== cat2 (4-hydroxybutyrate CoA transferase), Clostridioides difficile ==

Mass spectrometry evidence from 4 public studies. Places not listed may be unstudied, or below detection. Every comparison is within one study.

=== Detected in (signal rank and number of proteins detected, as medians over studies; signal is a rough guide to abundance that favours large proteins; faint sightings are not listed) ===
• cultured cells (Clostridioides difficile with Agathobacter rectalis) [rank 64 of 1700 (1 study)]
• spores [rank 130 of 1100 (1 study)]
• cultured cells [rank 260 of 1700 (2 studies, 71 to 460)]

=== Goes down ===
• spores of Clostridioides difficile 630 vs vegetative cells of Clostridioides difficile 630 grown in culture; spores vs vegetative cells: 4.1x (n=3)